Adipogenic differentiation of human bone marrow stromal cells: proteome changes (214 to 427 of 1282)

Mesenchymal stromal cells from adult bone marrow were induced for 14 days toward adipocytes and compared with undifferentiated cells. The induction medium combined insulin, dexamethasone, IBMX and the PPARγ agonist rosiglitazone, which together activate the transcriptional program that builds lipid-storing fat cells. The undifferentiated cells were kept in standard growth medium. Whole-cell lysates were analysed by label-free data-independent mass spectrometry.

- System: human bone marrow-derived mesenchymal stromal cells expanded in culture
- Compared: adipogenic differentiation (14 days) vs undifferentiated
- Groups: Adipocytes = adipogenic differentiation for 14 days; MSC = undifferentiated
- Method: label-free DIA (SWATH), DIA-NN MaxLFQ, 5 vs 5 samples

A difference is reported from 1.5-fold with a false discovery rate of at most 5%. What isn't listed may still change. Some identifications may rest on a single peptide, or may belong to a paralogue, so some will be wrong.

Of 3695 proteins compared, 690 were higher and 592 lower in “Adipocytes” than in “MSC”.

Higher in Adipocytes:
A disintegrin and metalloproteinase with thrombospondin motifs 2 (ADAMTS2): 4.3x, 3/3 agree; Branched-chain alpha-ketoacid dehydrogenase kinase (BCKDK): 4.3x, 5/5 agree; Mitofusin-1 (MFN1): 4.3x, 3/3 agree; Cytochrome c oxidase subunit 3 (MT-CO3): 4.3x, 4/4 agree; NADH dehydrogenase [ubiquinone] 1 beta subcomplex subunit 7 (NDUFB7): 4.2x, 5/5 agree; Transforming growth factor-beta-induced protein ig-h3 (TGFBI): 4.2x, 5/5 agree; Oxysterol-binding protein-related protein 5 (OSBPL5): 4.1x, 4/4 agree; Stomatin (STOM): 4.1x, 5/5 agree; Disheveled-associated activator of morphogenesis 2 (DAAM2): 4.1x, 4/4 agree; Mitochondrial import inner membrane translocase subunit Tim21 (TIMM21): 4.1x, 4/4 agree; Electrogenic aspartate/glutamate antiporter SLC25A13, mitochondrial (SLC25A13): 4.1x, 5/5 agree; Angiopoietin-related protein 2 (ANGPTL2): 4.1x, 4/4 agree; Alpha-(1,6)-fucosyltransferase (FUT8): 4.1x, 3/3 agree; Collagen alpha-1(III) chain (COL3A1): 4x, 5/5 agree; Mitochondrial pyruvate carrier 2 (MPC2): 4x, 5/5 agree; Ubiquinone biosynthesis protein COQ9, mitochondrial (COQ9): 4x, 5/5 agree; Mitochondrial outer membrane protein SLC25A46 (SLC25A46): 4x, 4/5 agree; NADH-ubiquinone oxidoreductase chain 6 (MT-ND6): 4x, 5/5 agree; Pyruvate carboxylase, mitochondrial (PC): 4x, 5/5 agree; Collagen alpha-1(XI) chain (COL11A1): 4x, 3/3 agree; Huntingtin-interacting protein 1 (HIP1): 3.9x, 4/4 agree; 1-acyl-sn-glycerol-3-phosphate acyltransferase epsilon (AGPAT5): 3.9x, 4/4 agree; Pleckstrin (PLEK): 3.8x, 4/4 agree; EMILIN-2 (EMILIN2): 3.8x, 3/3 agree; Prenylated Rab acceptor protein 1 (RABAC1): 3.8x, 4/5 agree; Catalase (CAT): 3.8x, 5/5 agree; Ubiquinol-cytochrome c reductase complex assembly factor 2 (UQCC2): 3.8x, 3/3 agree; Nidogen-1 (NID1): 3.7x, 4/4 agree; Protein FAM162A (FAM162A): 3.7x, 5/5 agree; NADH-cytochrome b5 reductase 1 (CYB5R1): 3.7x, 5/5 agree.
Glycerophosphodiester phosphodiesterase 1 (GDE1): 3.7x, 4/4 agree; Ectonucleotide pyrophosphatase/phosphodiesterase family member 1 (ENPP1): 3.7x, 5/5 agree; Dephospho-CoA kinase domain-containing protein (DCAKD): 3.7x, 5/5 agree; NADH-ubiquinone oxidoreductase chain 1 (MT-ND1): 3.7x, 3/3 agree; Serine hydrolase BPHL (BPHL): 3.6x, 4/4 agree; Bromodomain-containing protein 9 (BRD9): 3.6x, 5/5 agree; Prostaglandin G/H synthase 1 (PTGS1): 3.6x, 4/4 agree; 7-dehydrocholesterol reductase (DHCR7): 3.6x, 5/5 agree; NADH dehydrogenase [ubiquinone] 1 alpha subcomplex subunit 7 (NDUFA7): 3.6x, 4/4 agree; ATP synthase subunit s, mitochondrial (DMAC2L): 3.6x, 3/3 agree; Xyloside xylosyltransferase 1 (XXYLT1): 3.6x, 4/4 agree; Aldehyde dehydrogenase, mitochondrial (ALDH2): 3.5x, 5/5 agree; 4-aminobutyrate aminotransferase, mitochondrial (ABAT): 3.5x, 5/5 agree; Diacylglycerol O-acyltransferase 1 (DGAT1): 3.5x, 4/4 agree; E3 ubiquitin-protein ligase synoviolin (SYVN1): 3.5x, 5/5 agree; 2-amino-3-ketobutyrate coenzyme A ligase, mitochondrial (GCAT): 3.5x, 3/3 agree; NADH-ubiquinone oxidoreductase chain 5 (MT-ND5): 3.5x, 5/5 agree; Tyrosine-protein kinase Fyn (FYN): 3.5x, 5/5 agree; Cytochrome c oxidase assembly factor 3 homolog, mitochondrial (COA3): 3.4x, 5/5 agree; Ubiquitin-conjugating enzyme E2 G2 (UBE2G2): 3.4x, 5/5 agree; Translocation protein SEC62 (SEC62): 3.4x, 5/5 agree; LHFPL tetraspan subfamily member 6 protein (LHFPL6): 3.4x, 3/3 agree; Transmembrane protein 70, mitochondrial (TMEM70): 3.4x, 5/5 agree; Cytochrome c1, heme protein, mitochondrial (CYC1): 3.4x, 5/5 agree; Plasminogen receptor (KT) (PLGRKT): 3.4x, 5/5 agree; Nuclease EXOG, mitochondrial (EXOG): 3.4x, 3/3 agree; Glutathione peroxidase 3 (GPX3): 3.4x, 5/5 agree; Platelet-derived growth factor receptor alpha (PDGFRA): 3.4x, 5/5 agree; Acetyl-CoA acetyltransferase, cytosolic (ACAT2): 3.3x, 4/4 agree; Dol-P-Man:Man(5)GlcNAc(2)-PP-Dol alpha-1,3-mannosyltransferase (ALG3): 3.3x, 5/5 agree.
Coiled-coil domain-containing protein 127 (CCDC127): 3.3x, 5/5 agree; 2-hydroxyacyl-CoA lyase 1 (HACL1): 3.3x, 4/5 agree; NLR family member X1 (NLRX1): 3.3x, 5/5 agree; Mitochondrial carrier homolog 1 (MTCH1): 3.3x, 5/5 agree; Mitochondrial disaggregase (CLPB): 3.3x, 5/5 agree; Large ribosomal subunit protein mL38 (MRPL38): 3.3x, 5/5 agree; Very-long-chain enoyl-CoA reductase (TECR): 3.3x, 5/5 agree; Essential MCU regulator, mitochondrial (SMDT1): 3.3x, 4/4 agree; Methylcrotonoyl-CoA carboxylase subunit alpha, mitochondrial (MCCC1): 3.3x, 5/5 agree; Peroxisomal biogenesis factor 3 (PEX3): 3.3x, 5/5 agree; Lysophospholipid acyltransferase 5 (LPCAT3): 3.3x, 5/5 agree; Methylmalonate-semialdehyde/malonate-semialdehyde dehydrogenase [acylating], mitochondrial (ALDH6A1): 3.3x, 5/5 agree; NADH-ubiquinone oxidoreductase chain 2 (MT-ND2): 3.3x, 5/5 agree; NADH dehydrogenase [ubiquinone] 1 alpha subcomplex subunit 9, mitochondrial (NDUFA9): 3.3x, 5/5 agree; Mitochondrial inner membrane m-AAA protease component AFG3L2 (AFG3L2): 3.2x, 5/5 agree; 1-acyl-sn-glycerol-3-phosphate acyltransferase beta (AGPAT2): 3.2x, 4/4 agree; Reactive oxygen species modulator 1 (ROMO1): 3.2x, 3/3 agree; Mitochondrial proton/calcium exchanger protein (LETM1): 3.2x, 5/5 agree; Transmembrane protein 126A (TMEM126A): 3.2x, 5/5 agree; Apolipoprotein E (APOE): 3.2x, 5/5 agree; Lysophosphatidylcholine acyltransferase 1 (LPCAT1): 3.2x, 4/4 agree; Medium-chain acyl-CoA ligase ACSF2, mitochondrial (ACSF2): 3.2x, 5/5 agree; Mitochondrial carrier homolog 2 (MTCH2): 3.2x, 5/5 agree; Steryl-sulfatase (STS): 3.2x, 5/5 agree; Peroxisomal membrane protein 11B (PEX11B): 3.2x, 5/5 agree; ATP synthase F(0) complex subunit j, mitochondrial (ATP5MJ): 3.1x, 5/5 agree; Lipid droplet-regulating VLDL assembly factor AUP1 (AUP1): 3.1x, 5/5 agree; Acyl-coenzyme A thioesterase 1 (ACOT1): 3.1x, 5/5 agree; Large ribosomal subunit protein uL29 (RPL35): 3.1x, 5/5 agree; Peptidyl-prolyl cis-trans isomerase FKBP11 (FKBP11): 3.1x, 5/5 agree.
Carnitine O-palmitoyltransferase 2, mitochondrial (CPT2): 3.1x, 5/5 agree; SLC35A4 upstream open reading frame protein (SLC35A4): 3.1x, 5/5 agree; Peroxisomal bifunctional enzyme (EHHADH): 3.1x, 5/5 agree; Long-chain fatty acid transport protein 4 (SLC27A4): 3.1x, 5/5 agree; ATPase family AAA domain-containing protein 3B (ATAD3B): 3.1x, 5/5 agree; Small ribosomal subunit protein mS34 (MRPS34): 3x, 5/5 agree; Wolframin (WFS1): 3x, 5/5 agree; Epimerase family protein SDR39U1 (SDR39U1): 3x, 3/3 agree; Very long-chain specific acyl-CoA dehydrogenase, mitochondrial (ACADVL): 3x, 5/5 agree; NADH dehydrogenase [ubiquinone] 1 beta subcomplex subunit 5, mitochondrial (NDUFB5): 3x, 5/5 agree; UDP-N-acetylglucosamine--dolichyl-phosphate N-acetylglucosaminephosphotransferase (DPAGT1): 3x, 4/5 agree; Dihydrolipoyllysine-residue acetyltransferase component of pyruvate dehydrogenase complex, mitochondrial (DLAT): 3x, 5/5 agree; Protein SCO1 homolog, mitochondrial (SCO1): 3x, 5/5 agree; Delta-sarcoglycan (SGCD): 3x, 5/5 agree; NADH dehydrogenase [ubiquinone] 1 subunit C2 (NDUFC2): 3x, 5/5 agree; NADH dehydrogenase [ubiquinone] 1 alpha subcomplex subunit 12 (NDUFA12): 3x, 5/5 agree; LETM1 domain-containing protein 1 (LETMD1): 3x, 3/3 agree.

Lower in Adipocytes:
Creatine kinase B-type (CKB): 3.9x, 5/5 agree; Rho guanine nucleotide exchange factor 2 (ARHGEF2): 3.9x, 5/5 agree; Interferon-induced 35 kDa protein (IFI35): 3.9x, 4/4 agree; Leucine-rich repeat-containing protein 40 (LRRC40): 3.9x, 3/3 agree; Nuclear transcription factor Y subunit beta (NFYB): 3.9x, 3/3 agree; Cysteine--tRNA ligase, cytoplasmic (CARS1): 3.9x, 5/5 agree; Protein SET (SET): 3.9x, 5/5 agree; Phosphoserine phosphatase (PSPH): 3.8x, 3/3 agree; Proteasome subunit beta type-8 (PSMB8): 3.8x, 5/5 agree; Bifunctional 3'-phosphoadenosine 5'-phosphosulfate synthase 1 (PAPSS1): 3.8x, 3/3 agree; Vacuolar protein sorting-associated protein 28 homolog (VPS28): 3.8x, 3/3 agree; SUMO-activating enzyme subunit 1 (SAE1): 3.8x, 5/5 agree; Actin nucleation-promoting factor WASL (WASL): 3.8x, 3/3 agree; Syncoilin (SYNC): 3.7x, 5/5 agree; Prefoldin subunit 6 (PFDN6): 3.7x, 2/2 agree; EF-hand domain-containing protein D2 (EFHD2): 3.7x, 5/5 agree.
Perilipin-3 (PLIN3): 3.7x, 5/5 agree; Phostensin (PPP1R18): 3.6x, 4/4 agree; Collagen alpha-1(XIV) chain (COL14A1): 3.6x, 5/5 agree; 14-3-3 protein eta (YWHAH): 3.6x, 5/5 agree; Serine--tRNA ligase, cytoplasmic (SARS1): 3.6x, 5/5 agree; Paralemmin-1 (PALM): 3.6x, 5/5 agree; Vacuolar protein sorting-associated protein 4A (VPS4A): 3.5x, 2/2 agree; Leucine-rich repeat flightless-interacting protein 1 (LRRFIP1): 3.5x, 4/4 agree; Hsp70-binding protein 1 (HSPBP1): 3.5x, 5/5 agree; Zyxin (ZYX): 3.5x, 5/5 agree; Alpha-adducin (ADD1): 3.5x, 5/5 agree; Alanine--tRNA ligase, cytoplasmic (AARS1): 3.5x, 5/5 agree; Retinol dehydrogenase 10 (RDH10): 3.5x, 5/5 agree; Protein TFG (TFG): 3.5x, 5/5 agree; Ran-binding protein 3 (RANBP3): 3.4x, 4/4 agree; Drebrin-like protein (DBNL): 3.4x, 5/5 agree.
Proteasome subunit beta type-9 (PSMB9): 3.4x, 4/4 agree; Nuclear migration protein nudC (NUDC): 3.4x, 5/5 agree; Rab-like protein 6 (RABL6): 3.4x, 3/3 agree; Cysteine and glycine-rich protein 1 (CSRP1): 3.4x, 5/5 agree; U6 snRNA-associated Sm-like protein LSm3 (LSM3): 3.4x, 5/5 agree; Thrombospondin-2 (THBS2): 3.4x, 5/5 agree; Phosphofurin acidic cluster sorting protein 1 (PACS1): 3.3x, 3/3 agree; Paxillin (PXN): 3.3x, 3/3 agree; Protein O-GlcNAcase (OGA): 3.3x, 4/4 agree; Phosphoserine aminotransferase (PSAT1): 3.3x, 5/5 agree; Zinc transporter ZIP10 (SLC39A10): 3.3x, 4/4 agree; Transcription elongation factor A protein 1 (TCEA1): 3.3x, 4/4 agree; SUMO-activating enzyme subunit 2 (UBA2): 3.3x, 5/5 agree; Prefoldin subunit 2 (PFDN2): 3.3x, 5/5 agree; Liprin-alpha-1 (PPFIA1): 3.3x, 5/5 agree; Exportin-T (XPOT): 3.2x, 5/5 agree.
TBC1 domain family member 15 (TBC1D15): 3.2x, 5/5 agree; Keratin, type II cytoskeletal 7 (KRT7): 3.2x, 5/5 agree; Di-N-acetylchitobiase (CTBS): 3.2x, 4/4 agree; Probable aminopeptidase NPEPL1 (NPEPL1): 3.2x, 3/3 agree; Beta-centractin (ACTR1B): 3.1x, 3/3 agree; Protein Niban 2 (NIBAN2): 3.1x, 5/5 agree; Protein diaphanous homolog 1 (DIAPH1): 3.1x, 5/5 agree; Kinesin light chain 1 (KLC1): 3.1x, 5/5 agree; Serpin B6 (SERPINB6): 3.1x, 5/5 agree; Prostaglandin E synthase 3 (PTGES3): 3.1x, 5/5 agree; Charged multivesicular body protein 4b (CHMP4B): 3.1x, 4/4 agree; Ras-related protein Rab-23 (RAB23): 3.1x, 5/5 agree; Metalloproteinase inhibitor 3 (TIMP3): 3.1x, 5/5 agree; Uncharacterized protein C1orf198 (C1orf198): 3.1x, 4/4 agree; Replication protein A 14 kDa subunit (RPA3): 3.1x, 3/3 agree; UV excision repair protein RAD23 homolog B (RAD23B): 3x, 5/5 agree.
Gamma-adducin (ADD3): 3x, 5/5 agree; Gamma-interferon-inducible protein 16 (IFI16): 3x, 5/5 agree; Glutamine--fructose-6-phosphate aminotransferase [isomerizing] 1 (GFPT1): 3x, 5/5 agree; Sorting nexin-3 (SNX3): 3x, 5/5 agree; EH domain-containing protein 1 (EHD1): 3x, 5/5 agree; Threonine--tRNA ligase 1, cytoplasmic (TARS1): 3x, 5/5 agree; Nuclear transcription factor Y subunit gamma (NFYC): 2.9x, 3/3 agree; AH receptor-interacting protein (AIP): 2.9x, 5/5 agree; U6 snRNA-associated Sm-like protein LSm2 (LSM2): 2.9x, 4/4 agree; V-type proton ATPase subunit F (ATP6V1F): 2.9x, 4/4 agree; Protein NOXP20 (FAM114A1): 2.9x, 5/5 agree; U6 snRNA-associated Sm-like protein LSm8 (LSM8): 2.9x, 5/5 agree; Gasdermin-E (GSDME): 2.9x, 5/5 agree; Plasma alpha-L-fucosidase (FUCA2): 2.9x, 5/5 agree; Ubiquitin-associated protein 2-like (UBAP2L): 2.9x, 5/5 agree; Src substrate cortactin (CTTN): 2.9x, 5/5 agree.
Protein PAXX (PAXX): 2.9x, 3/3 agree; Tubulin-specific chaperone A (TBCA): 2.9x, 5/5 agree; 182 kDa tankyrase-1-binding protein (TNKS1BP1): 2.9x, 5/5 agree; Glycine--tRNA ligase (GARS1): 2.9x, 5/5 agree; BUB3-interacting and GLEBS motif-containing protein ZNF207 (ZNF207): 2.9x, 5/5 agree; Calcyclin-binding protein (CACYBP): 2.9x, 4/4 agree; Far upstream element-binding protein 1 (FUBP1): 2.8x, 5/5 agree; Mitogen-activated protein kinase 3 (MAPK3): 2.8x, 5/5 agree; LIM and SH3 domain protein 1 (LASP1): 2.8x, 5/5 agree; Tyrosine--tRNA ligase, cytoplasmic (YARS1): 2.8x, 5/5 agree; Four and a half LIM domains protein 3 (FHL3): 2.8x, 5/5 agree; Plastin-3 (PLS3): 2.8x, 5/5 agree; Eukaryotic translation initiation factor 4B (EIF4B): 2.8x, 4/4 agree; E3 ubiquitin/ISG15 ligase TRIM25 (TRIM25): 2.8x, 5/5 agree; Bleomycin hydrolase (BLMH): 2.8x, 5/5 agree; Rho GTPase-activating protein 17 (ARHGAP17): 2.8x, 5/5 agree.
Ubiquitin carboxyl-terminal hydrolase isozyme L1 (UCHL1): 2.8x, 5/5 agree; BRISC and BRCA1-A complex member 1 (BABAM1): 2.8x, 3/3 agree; Keratin, type I cytoskeletal 18 (KRT18): 2.8x, 5/5 agree; Kinesin-1 heavy chain (KIF5B): 2.8x, 5/5 agree; C-terminal-binding protein 2 (CTBP2): 2.8x, 4/4 agree; Serine/threonine-protein phosphatase PP1-alpha catalytic subunit (PPP1CA): 2.8x, 5/5 agree; Calponin-2 (CNN2): 2.8x, 5/5 agree; Tropomyosin alpha-4 chain (TPM4): 2.8x, 5/5 agree; Carboxypeptidase Q (CPQ): 2.8x, 5/5 agree; Prefoldin subunit 1 (PFDN1): 2.7x, 3/3 agree; N-acetylneuraminate-9-phosphate synthase (NANS): 2.7x, 5/5 agree.